Fjoh_0206 (Signal peptidase I) in Flavobacterium johnsoniae

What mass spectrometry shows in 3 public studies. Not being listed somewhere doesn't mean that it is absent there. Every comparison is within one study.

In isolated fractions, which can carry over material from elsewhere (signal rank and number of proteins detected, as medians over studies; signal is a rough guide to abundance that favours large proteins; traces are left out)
* cultured cells, membranes | no. 160 of 1700 (2 studies, 120 to 200)
* cultured cells, outer membrane | no. 330 of 1800 (1 study)
* cultured cells, soluble fraction | no. 510 of 2400 (1 study)